**RPN1 Dolichyl-diphosphooligosaccharide--protein glycosyltransferase subunit 1 in Homo sapiens (entries 1 to 261 of 1307)**

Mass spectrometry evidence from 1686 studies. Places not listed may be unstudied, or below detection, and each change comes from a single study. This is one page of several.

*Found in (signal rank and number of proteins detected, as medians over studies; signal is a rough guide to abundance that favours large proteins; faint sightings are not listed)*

- KYSE-270 cells | rank 29 of 8300 (1 study)
- NUGC-4 cells | rank 17 of 2300 (1 study)
- OV231 cells | rank 31 of 7200 (1 study)
- MKN45 cells | rank 21 of 2400 (1 study)
- SU.86.86 cells | rank 44 of 7900 (1 study)
- Huh7 cells (Homo sapiens with MERS coronavirus) | rank 42 of 6900 (1 study)
- HFE145 cells | rank 25 of 2400 (1 study)
- proximal tubular epithelial cells | rank 42 of 6400 (1 study)
- COR-L24 cells | rank 57 of 8500 (1 study)
- TT cells | rank 57 of 8100 (1 study)
- SCaBER cells | rank 47 of 5400 (1 study)
- induced hepatocytes | rank 50 of 5900 (1 study)
- Huh7 cells (Homo sapiens with SARS coronavirus) | rank 53 of 6500 (1 study)
- prostate tumor orthograft (Homo sapiens with Mus musculus) | rank 36 of 3000 (1 study)
- low-grade serous ovarian cancer cells | rank 39 of 3400 (1 study)
- iPSC-derived cardioids | rank 48 of 4600 (1 study)
- ME-1 cells | rank 56 of 5800 (1 study)
- PEO1 cells | rank 59 of 6300 (1 study)
- hepatic stellate cells | rank 60 of 6400 (1 study)
- TIG-3 cells | rank 62 of 6700 (1 study)
- cultured cancer cells | rank 72 of 8300 (1 study)
- bladder cancer cell lines | rank 56 of 4900 (1 study)
- K029A cells | rank 66 of 6600 (1 study)
- placenta barrier model | rank 69 of 7000 (1 study)
- exocrine pancreas | rank 63 of 5800 (2 studies, 21 to 100)
- 3D bone model | rank 48 of 3300 (1 study)
- HBLAK cells | rank 41 of 2400 (1 study)
- PLB-985 cells | rank 68 of 5900 (1 study)
- glioma stem cells | rank 75 of 7000 (3 studies, 61 to 240)
- MM6 cells | rank 70 of 5900 (1 study)
- astrocytes (Homo sapiens with Human immunodeficiency virus 1 with Severe acute respiratory syndrome coronavirus 2) | rank 68 of 5600 (1 study)
- Flp-In T-REx 293 cells | rank 84 of 8300 (1 study)
- H4 cells | rank 66 of 5100 (1 study)
- LM3 cells | rank 67 of 5300 (1 study)
- OMM2.3 cells | rank 53 of 3300 (1 study)
- AML blasts | rank 70 of 5800 (2 studies, 29 to 110)
- liver spheroids | rank 56 of 3700 (2 studies, 53 to 60)
- Mono-Mac-6 cells | rank 73 of 6000 (1 study)
- RH36 cells | rank 62 of 4300 (1 study)
- D283 Med cells | rank 93 of 9600 (1 study)
- hTERT-BJ-5ta fibroblasts | rank 46 of 2300 (1 study)
- N/TERT-1 keratinocytes | rank 80 of 6900 (1 study)
- differentiated neural progenitor cells | rank 75 of 5900 (1 study)
- cultured adipocytes | rank 76 of 6000 (1 study)
- NCI-H929 cells | rank 92 of 8500 (1 study)
- RERF-LC-KJ cells | rank 57 of 3300 (1 study)
- astrocytes (Homo sapiens with Severe acute respiratory syndrome coronavirus 2) | rank 75 of 5600 (1 study)
- KG-1 cells | rank 78 of 6000 (1 study)
- LS180 cells | rank 100 of 11000 (1 study)
- HSMM-C3 cells | rank 65 of 4100 (1 study)
- GAMG cells | rank 86 of 7000 (2 studies, 55 to 120)
- pericytes | rank 84 of 6500 (1 study)
- glioblastoma stem cells | rank 56 of 2900 (2 studies, 39 to 74)
- liver sinusoidal endothelial cells | rank 87 of 6800 (1 study)
- iPSC-derived astrocytes (Homo sapiens with JC polyomavirus) | rank 92 of 7600 (1 study)
- HFFF2 cells (Homo sapiens with Human betaherpesvirus 5) | rank 89 of 6800 (1 study)
- chorionic villi | rank 36 of 1100 (2 studies, 35 to 38)
- peripheral blood AML blasts | rank 82 of 5500 (1 study)
- valve interstitial cells | rank 97 of 7600 (1 study)
- enteroids | rank 92 of 6300 (1 study)
- HFF-1 cells (Homo sapiens with Human betaherpesvirus 5) | rank 85 of 5100 (1 study)
- gingival epithelial cells | rank 42 of 1100 (1 study)
- HepAD38 cells | rank 83 of 4400 (1 study)
- monocytes (Homo sapiens with Zika virus) | rank 67 of 2800 (1 study)
- ML-2 cells | rank 96 of 5800 (1 study)
- fibroblasts (Homo sapiens with Human betaherpesvirus 5) | rank 100 of 6900 (1 study)
- fibroblasts (Homo sapiens with human cytomegalovirus) | rank 100 of 6600 (1 study)
- Huh7 cells | rank 100 of 6500 (14 studies, middle half 66 to 200)
- pancreatic neuroendocrine neoplasm | rank 110 of 7000 (1 study)
- LS1034 cells | rank 110 of 7900 (1 study)
- Huh-7 Lunet cells | rank 67 of 2700 (1 study)
- peripheral blood leukemia cells | rank 97 of 5600 (3 studies, 77 to 98)
- bone marrow plasma cells | rank 91 of 4900 (2 studies, 62 to 120)
- acute myeloid leukemia cells | rank 85 of 4300 (1 study)
- craniopharyngioma | rank 78 of 3600 (1 study)
- patient-derived tumoroids | rank 110 of 6600 (1 study)
- PL-21 cells | rank 99 of 5700 (1 study)
- SET-2 cells | rank 100 of 5900 (1 study)
- iPSC-derived cardiac cells | rank 110 of 6800 (1 study)
- brain microvascular endothelial cells | rank 93 of 4900 (5 studies, 80 to 150)
- bone marrow stromal stem cells | rank 82 of 3700 (1 study)
- 1411H cells | rank 62 of 2100 (1 study)
- GP2d cells | rank 110 of 6200 (1 study)
- temporal artery | rank 89 of 4200 (1 study)
- THP-1 macrophages (Homo sapiens with Vaccinia virus) | rank 120 of 7200 (1 study)
- KG-1a cells | rank 110 of 6000 (1 study)
- BJ fibroblasts | rank 71 of 2500 (1 study)
- HMC3 cells | rank 130 of 8100 (2 studies, 100 to 160)
- meibomian gland carcinoma cells | rank 88 of 3800 (1 study)
- hCMEC/D3 cells | rank 110 of 5500 (2 studies, 21 to 190)
- pericytes (Homo sapiens with Human immunodeficiency virus 1 with Severe acute respiratory syndrome coronavirus 2) | rank 120 of 6500 (1 study)
- SiHa cells (Homo sapiens with Human papillomavirus type 16) | rank 91 of 3900 (1 study)
- gastric cancer cell lines | rank 130 of 7500 (1 study)
- OKF6/TERT1 cells | rank 94 of 4100 (1 study)
- Calu-3 cells | rank 130 of 7400 (2 studies, 37 to 220)
- UPMM3 cells | rank 85 of 3200 (1 study)
- cancer-associated fibroblasts | rank 120 of 6700 (2 studies, 96 to 150)
- organotypic epidermis | rank 120 of 6700 (1 study)
- Hep3B2.1-7 cells | rank 120 of 6600 (1 study)
- cancer cell lines | rank 130 of 6900 (2 studies, 120 to 130)
- QH cells | rank 91 of 3500 (1 study)
- pleura | rank 110 of 5500 (1 study)
- intestinal organoid monolayers (Homo sapiens with microbial community) | rank 120 of 6300 (1 study)
- MCF7 and T47D cells | rank 130 of 7400 (1 study)
- metastatic pancreatic ductal adenocarcinoma tumor | rank 130 of 7000 (1 study)
- Kasumi-1 cells | rank 110 of 5200 (2 studies, 87 to 140)
- WM239A cells | rank 130 of 7200 (1 study)
- PSN1 cells | rank 150 of 8900 (1 study)
- H441 cells | rank 140 of 7600 (3 studies, 140 to 210)
- BxPC-3 cells | rank 92 of 3300 (3 studies, 91 to 220)
- ABC-1 cells | rank 92 of 3300 (1 study)
- mesenchymal stem cells | rank 110 of 4800 (4 studies, 63 to 240)
- pancreatic β-like cell spheroids | rank 78 of 2400 (1 study)
- SW1463 cells | rank 150 of 8600 (1 study)
- kidney tubular epithelial cells | rank 160 of 9200 (1 study)
- pericytes (Homo sapiens with Severe acute respiratory syndrome coronavirus 2) | rank 130 of 6500 (1 study)
- JJN-3 cells | rank 150 of 8400 (1 study)
- iPSC-derived neural cells | rank 150 of 8300 (1 study)
- UPMM2 cells | rank 90 of 3000 (1 study)
- UM-UC-3 cells | rank 110 of 4100 (2 studies, 83 to 130)
- NB4 cells | rank 120 of 4900 (2 studies, 79 to 150)
- urothelial tumoroids | rank 100 of 3800 (1 study)
- A673 cells | rank 130 of 5900 (2 studies, 99 to 160)
- CD34+ bone marrow cells | rank 110 of 4100 (1 study)
- MKN cells | rank 79 of 2200 (1 study)
- iPSC-derived astrocytes | rank 140 of 6800 (4 studies, 81 to 250)
- WI-38 cells | rank 85 of 2500 (1 study)
- UT-7 cells | rank 130 of 5900 (1 study)
- cortical organoids | rank 120 of 4800 (5 studies, 86 to 260)
- SIG-M5 cells | rank 130 of 5800 (1 study)
- LNCaP AI cells | rank 140 of 6700 (1 study)
- THP-1 cells (Homo sapiens with Mycobacterium marinum) | rank 95 of 3100 (1 study)
- 293T cells (Homo sapiens with Severe acute respiratory syndrome coronavirus 2) | rank 150 of 7600 (1 study)
- fibroblasts | rank 130 of 5700 (6 studies, 85 to 240)
- 1321N1 cells | rank 180 of 11000 (1 study)
- internal thoracic artery endothelial cells | rank 95 of 3000 (1 study)
- SW1990 cells | rank 140 of 7000 (1 study)
- KM12 cells | rank 130 of 5500 (2 studies, 120 to 140)
- stem cell-derived cerebral organoids | rank 130 of 5600 (1 study)
- NUGC cells | rank 83 of 2200 (1 study)
- breast cell lines | rank 85 of 2300 (1 study)
- urothelial tumor cells | rank 110 of 3700 (1 study)
- DKFZ-BT66 cells | rank 130 of 5700 (1 study)
- U251 cells | rank 130 of 5400 (3 studies)
- Huh7 cells (Homo sapiens with Severe acute respiratory syndrome coronavirus 2) | rank 140 of 5900 (2 studies, 30 to 240)
- EOL-1 cells | rank 140 of 5900 (1 study)
- placental villi (Homo sapiens with Zika virus) | rank 100 of 3200 (1 study)
- SGBS preadipocytes | rank 91 of 2600 (1 study)
- 451Lu cells | rank 110 of 4000 (1 study)
- HFFF2 cells | rank 150 of 6700 (1 study)
- C-28/I2 cells | rank 110 of 3800 (1 study)
- placental villi | rank 100 of 3200 (1 study)
- RD cells | rank 160 of 7700 (2 studies, 95 to 220)
- tumor | rank 140 of 6200 (1 study)
- iris | rank 96 of 2800 (1 study)
- IMR-90 cells | rank 160 of 7500 (1 study)
- bone marrow stromal cells | rank 98 of 2800 (2 studies, 55 to 140)
- Tig120 fibroblasts | rank 110 of 3500 (1 study)
- VM-Cub-1 cells | rank 90 of 2400 (1 study)
- granulosa cells | rank 120 of 4000 (4 studies, 55 to 140)
- HEL92.1.7 cells | rank 140 of 5800 (1 study)
- SKM-1 cells | rank 140 of 6000 (1 study)
- iPSC-derived retinal pigment epithelium | rank 160 of 7600 (1 study)
- low-density neutrophils | rank 110 of 3200 (1 study)
- HL-60 cells | rank 130 of 4600 (6 studies, 48 to 310)
- KBM-7 cells | rank 160 of 7500 (1 study)
- osteoblasts | rank 160 of 7100 (1 study)
- SF188 cells | rank 100 of 2800 (1 study)
- intestinal epithelial cell monolayers | rank 140 of 5500 (1 study)
- myospheres | rank 95 of 2500 (1 study)
- dermal fibroblasts | rank 140 of 5300 (10 studies, middle half 110 to 180)
- pancreas | rank 98 of 2600 (7 studies, 53 to 360)
- astrocytes | rank 120 of 4000 (3 studies, 51 to 170)
- tumor pericytes | rank 140 of 5600 (1 study)
- 1BR3-hTERT cells | rank 170 of 7400 (1 study)
- MKL-1 cells (Homo sapiens with Merkel cell polyomavirus) | rank 120 of 3900 (1 study)
- NCI-H1568 cells | rank 160 of 7200 (1 study)
- NB1 cells | rank 180 of 8300 (2 studies, 150 to 210)
- skin fibroblasts | rank 120 of 3900 (10 studies, middle half 92 to 300)
- HMy2.C1R cells | rank 170 of 7700 (1 study)
- HFFF-TERT fibroblasts (Homo sapiens with human cytomegalovirus) | rank 150 of 5800 (1 study)
- N/TERT keratinocytes | rank 140 of 4700 (1 study)
- SK-MEL-28 cells | rank 160 of 7000 (2 studies, 130 to 200)
- HT-29 cells | rank 170 of 7100 (6 studies, 79 to 520)
- cartilage chondrocytes | rank 110 of 3100 (1 study)
- PeTa cells | rank 120 of 3700 (1 study)
- iPSC-derived myoblasts | rank 150 of 5700 (1 study)
- ovarian tumor | rank 170 of 7300 (3 studies, 170 to 370)
- SUM159PT cells | rank 150 of 5600 (6 studies, 72 to 700)
- HFF cells infected with parasites (Toxoplasma gondii with Homo sapiens) | rank 130 of 4000 (1 study)
- HFFF-TERT fibroblasts (Homo sapiens with Vaccinia virus) | rank 170 of 6900 (2 studies, 150 to 190)
- UPMD2 cells | rank 110 of 3200 (1 study)
- lung tumor | rank 140 of 4700 (5 studies, 69 to 420)
- dermal lymphatic endothelial cells | rank 140 of 4600 (1 study)
- testis | rank 130 of 3900 (2 studies, 54 to 200)
- HFFF-TERT fibroblasts | rank 170 of 6900 (2 studies, 150 to 190)
- myoblasts (Homo sapiens with Zika virus) | rank 120 of 3300 (1 study)
- peripheral blood leukocytes | rank 130 of 4100 (1 study)
- HLE-B3 cells | rank 140 of 4600 (1 study)
- pancreatic cancer cells | rank 160 of 6300 (3 studies, 69 to 400)
- THP-1 macrophages | rank 130 of 4000 (10 studies, middle half 120 to 210)
- lentoid bodies | rank 190 of 8700 (1 study)
- iPSC-derived neuronal cells | rank 180 of 7600 (1 study)
- HFFF-TERT fibroblasts (Homo sapiens with Human betaherpesvirus 5) | rank 180 of 7000 (2 studies, 160 to 190)
- Caco-2 cells (Homo sapiens with Severe acute respiratory syndrome coronavirus 2) | rank 150 of 5100 (4 studies, 64 to 220)
- RMG-1 cells | rank 110 of 2500 (1 study)
- SW1710 cells | rank 110 of 2500 (1 study)
- Caco-2 cells | rank 140 of 4500 (7 studies, 69 to 520)
- RD cells (Homo sapiens with Enterovirus A71) | rank 110 of 2600 (1 study)
- colorectal cancer organoids | rank 140 of 4600 (4 studies, 78 to 400)
- CD8+ CAR-T cells | rank 170 of 6400 (1 study)
- CD34+ hematopoietic stem/progenitor cells | rank 180 of 7000 (1 study)
- decidua | rank 93 of 1900 (1 study)
- KMS-34 cells | rank 150 of 4700 (1 study)
- iPSC-derived podocytes | rank 120 of 3400 (1 study)
- HPNE cells | rank 150 of 4900 (1 study)
- 293T cells | rank 160 of 5400 (2 studies, 150 to 170)
- neural stem cells | rank 200 of 8400 (2 studies, 190 to 210)
- lung adenocarcinoma cells | rank 160 of 5600 (3 studies, 100 to 600)
- THP-1 cells | rank 140 of 4400 (19 studies, middle half 110 to 210)
- exocrine pancreas parenchyma | rank 110 of 2500 (1 study)
- OECM-1 cells | rank 180 of 6700 (1 study)
- HepG2 cells | rank 170 of 5700 (22 studies, middle half 83 to 260)
- dermal microvascular endothelial cells | rank 180 of 6700 (2 studies, 110 to 260)
- WaGa cells (Homo sapiens with Merkel cell polyomavirus) | rank 140 of 4200 (1 study)
- occipital artery | rank 140 of 4200 (1 study)
- U-87 MG cells | rank 160 of 5200 (4 studies, 110 to 230)
- PNT1A cells | rank 160 of 5300 (1 study)
- ReN-derived astrocytes | rank 110 of 2300 (1 study)
- SW480 and SW620 cells | rank 140 of 3700 (1 study)
- OCI-AML5 cells | rank 170 of 5900 (1 study)
- Calu-3 cells (Homo sapiens with Severe acute respiratory syndrome coronavirus 2) | rank 200 of 7400 (4 studies, 67 to 220)
- NCH82 cells | rank 120 of 2600 (1 study)
- OE33 cells | rank 150 of 4600 (2 studies, 130 to 170)
- U1 cells (Homo sapiens with Human immunodeficiency virus 1) | rank 180 of 6400 (1 study)
- HFE cells | rank 94 of 1700 (1 study)
- U937 cells | rank 170 of 5400 (6 studies, 86 to 310)
- Ishikawa cells | rank 170 of 5400 (2 studies, 98 to 240)
- MM.1S cells | rank 180 of 5600 (8 studies, middle half 160 to 270)
- NIH:OVCAR-3 cells | rank 160 of 4900 (1 study)
- BPH1 cells | rank 93 of 1600 (1 study)
- QBI-293 cells | rank 200 of 7000 (1 study)
- hepatocytes | rank 140 of 3500 (7 studies, 82 to 240)
- endometrial stromal cells | rank 84 of 1300 (1 study)
- MEL202 R625G-DEG cells | rank 210 of 7900 (1 study)
- brown adipocytes | rank 130 of 3100 (1 study)
- vertebra | rank 180 of 5700 (1 study)
- ovarian carcinoma | rank 160 of 4400 (1 study)
- vertebra bone marrow | rank 180 of 5400 (1 study)
- pelvis | rank 180 of 5400 (1 study)
- SD-1 cells | rank 180 of 5700 (1 study)
- RPMI-8226 cells | rank 170 of 4900 (3 studies, 83 to 200)
- NT2-D1 cells | rank 170 of 4800 (1 study)
- pancreatic tumor epithelium | rank 140 of 3200 (1 study)
- peripheral blood mononuclear cells | rank 190 of 5900 (5 studies, 110 to 500)
- amniotic fluid cells | rank 130 of 2700 (1 study)
- OV81.2 cells | rank 210 of 7200 (1 study)
- CaOV3 cells | rank 180 of 5000 (1 study)
- OCI-AML2 cells | rank 180 of 5200 (2 studies, 170 to 190)
- prostate cancer cells | rank 170 of 4500 (4 studies, 37 to 960)
- pancreatic stellate cells | rank 160 of 4200 (1 study)